Ppp1r3d Protein phosphatase 1 regulatory subunit in Mus musculus [A2AJW4]

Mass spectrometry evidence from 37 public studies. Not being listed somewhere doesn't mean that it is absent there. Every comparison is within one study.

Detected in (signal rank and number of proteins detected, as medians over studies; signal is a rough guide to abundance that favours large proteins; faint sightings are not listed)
  Hoxb8-derived neutrophils: no. 1200 of 3900 (1 study)
  MIN6 cells: no. 2200 of 8300 (1 study)
  lung neutrophils: no. 2100 of 4200 (1 study)
  synovial fluid cells: no. 1900 of 3100 (1 study)
  bone marrow neutrophils: no. 2200 of 4200 (1 study)
  heart: no. 2800 of 5700 (8 studies, middle half 2500 to 3400)
  blood myeloid cells: no. 3000 of 6000 (1 study)
  right atrium: no. 3200 of 5500 (1 study)
  left ventricle: no. 3100 of 4900 (2 studies, 3000 to 3300)
  right ventricle: no. 3200 of 5000 (2 studies, 3100 to 3300)
  CD8+ T cells: no. 4000 of 7700 (1 study)
  subcutaneous white adipose tissue: no. 3700 of 6100 (1 study)
  left atrium: no. 3500 of 5500 (1 study)
  adipose tissue: no. 3900 of 6500 (1 study)
  gonadal adipose tissue: no. 4000 of 6400 (1 study)
  astrocytes: no. 3700 of 5500 (1 study)
  lung: no. 4800 of 9100 (2 studies, 4700 to 4900)
  podocytes: no. 4400 of 7400 (1 study)
  bone marrow: no. 4100 of 6200 (1 study)
  gonadal white adipocytes: no. 4900 of 7600 (1 study)
  thoracic aorta: no. 5000 of 7900 (1 study)
  mast cells: no. 4600 of 6600 (1 study)
  cortical neurons: no. 4800 of 6900 (1 study)
  brain: no. 5500 of 8900 (2 studies, 5100 to 5900)
  cerebral cortex: no. 5500 of 8600 (1 study)
  spleen: no. 5400 of 8300 (1 study)
  embryonic fibroblasts: no. 6200 of 9000 (1 study)

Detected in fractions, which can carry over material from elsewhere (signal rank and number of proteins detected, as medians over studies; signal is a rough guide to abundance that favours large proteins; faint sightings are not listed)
  bone marrow neutrophils, neutrophil extracellular traps: no. 1300 of 4600 (1 study)

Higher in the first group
  day 4 neutrophils vs day 0 progenitors, control cells — neutrophils differentiated from mouse Hoxb8 cells for 4 days vs mouse Hoxb8 cell-derived progenitors, before differentiation — quantified only in d4 control (n=3)
  CAG-TFAM overexpression vs control — skeletal muscle of C57BL/6N mice — 2.8-fold (n=4)

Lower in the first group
  Lactobacillus reuteri lysate vs untreated, day 8 of differentiation — 3T3-L1 adipocytes differentiated in culture — 1.6-fold (n=4)
  GATA-2 -77 enhancer mutant vs wild type — FACS-sorted blood progenitor cells from mice — 2.6-fold (n=3)
  4 weeks vs 1 week of age — brain of C57BL/6J mice — 1.6-fold (n=9)
  high-fat diet vs normal chow diet — interscapular brown adipose tissue of mice — 1.5-fold (n=4)
  medium from Atg7 knockout adipocytes vs medium from wild type adipocytes, both on high-fat diet — medium conditioned for 24 h by gonadal white adipose tissue adipocytes from high-fat-diet-fed mice — 1.7-fold (n=4)
  heterozygous Chchd10 mutant knock-in vs wild type — heart tissue of mice — 1.5-fold (n=4)

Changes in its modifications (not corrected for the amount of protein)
  S113 phosphorylation (A2AJW4): BCNU and auranofin (2 h) vs untreated, both without insulin — 3T3-L1 adipocytes differentiated in culture from fibroblasts — 1.7-fold higher (n=4)
  S113 phosphorylation (A2AJW4): insulin (100 nM, 10 min) vs no insulin, in control cells — mouse 3T3-L1 adipocytes differentiated in culture — 3.1-fold lower (n=6)
  S113 phosphorylation (A2AJW4): insulin (100 nM, 10 min) vs no insulin, in MPQ-treated cells — mouse 3T3-L1 adipocytes differentiated in culture — 3.7-fold lower (n=4)
  S113 phosphorylation (A2AJW4): insulin (100 nM, 10 min) vs no insulin, in antimycin A-treated cells — mouse 3T3-L1 adipocytes differentiated in culture — 2.4-fold lower (n=4)
  S113 phosphorylation (A2AJW4): chronic insulin vs untreated, both unstimulated — mouse 3T3-L1 adipocytes differentiated in culture — 3.6-fold lower (n=4)
  S113 phosphorylation (A2AJW4): dexamethasone vs untreated, both unstimulated — mouse 3T3-L1 adipocytes differentiated in culture — 2.6-fold lower (n=4)
  S23 phosphorylation (A2AJW4): LY2090314 (100 nM, 20 min) vs DMSO — mouse 3T3-L1 adipocytes differentiated in culture — 1.6-fold lower (n=4)
  S25 phosphorylation (A2AJW4): BCNU and auranofin (2 h) vs untreated, both without insulin — 3T3-L1 adipocytes differentiated in culture from fibroblasts — 2.7-fold higher (n=4)
  S25 phosphorylation (A2AJW4): BCNU and auranofin (2 h) vs untreated, both stimulated with insulin — 3T3-L1 adipocytes differentiated in culture from fibroblasts — 2.1-fold higher (n=4)
  S25 phosphorylation (A2AJW4): chronic insulin vs untreated, both insulin-stimulated — mouse 3T3-L1 adipocytes differentiated in culture — 2.2-fold lower (n=4)
  S25 phosphorylation (A2AJW4): dexamethasone vs untreated, both insulin-stimulated — mouse 3T3-L1 adipocytes differentiated in culture — 3.3-fold lower (n=4)
  S25 phosphorylation (A2AJW4): TNF vs untreated, both insulin-stimulated — mouse 3T3-L1 adipocytes differentiated in culture — 2.5-fold lower (n=4)
  S25 phosphorylation (A2AJW4): dexamethasone vs untreated, both unstimulated — mouse 3T3-L1 adipocytes differentiated in culture — 2.6-fold lower (n=4)
  S25 phosphorylation (A2AJW4): TNF vs untreated, both unstimulated — mouse 3T3-L1 adipocytes differentiated in culture — 2.4-fold lower (n=4)
  S54 phosphorylation (A2AJW4): LY2090314 (100 nM, 20 min) vs DMSO — mouse 3T3-L1 adipocytes differentiated in culture — 1.8-fold lower (n=4)
  S54 phosphorylation (A2AJW4): dexamethasone vs untreated, both insulin-stimulated — mouse 3T3-L1 adipocytes differentiated in culture — 4.4-fold lower (n=4)
  S54 phosphorylation (A2AJW4): TNF vs untreated, both insulin-stimulated — mouse 3T3-L1 adipocytes differentiated in culture — 2.1-fold lower (n=4)
  S54 phosphorylation (A2AJW4): dexamethasone vs untreated, both unstimulated — mouse 3T3-L1 adipocytes differentiated in culture — 3.2-fold lower (n=4)
  S54 phosphorylation (A2AJW4): TNF vs untreated, both unstimulated — mouse 3T3-L1 adipocytes differentiated in culture — 2-fold lower (n=4)
  S58 phosphorylation (A2AJW4): dexamethasone vs untreated, both insulin-stimulated — mouse 3T3-L1 adipocytes differentiated in culture — 4.4-fold lower (n=4)
  S58 phosphorylation (A2AJW4): TNF vs untreated, both insulin-stimulated — mouse 3T3-L1 adipocytes differentiated in culture — 2.1-fold lower (n=4)
  S58 phosphorylation (A2AJW4): dexamethasone vs untreated, both unstimulated — mouse 3T3-L1 adipocytes differentiated in culture — 3.2-fold lower (n=4)
  S58 phosphorylation (A2AJW4): TNF vs untreated, both unstimulated — mouse 3T3-L1 adipocytes differentiated in culture — 2-fold lower (n=4)
  S58 phosphorylation (A2AJW4): pilocarpine-induced status epilepticus vs mock treatment, both 4 h after, diazepam given to both — hippocampus of adult male C57BL/6N mice — 1.5-fold higher (n=4)
  T57 phosphorylation (A2AJW4): LY2090314 (100 nM, 20 min) vs DMSO — mouse 3T3-L1 adipocytes differentiated in culture — 2-fold lower (n=4)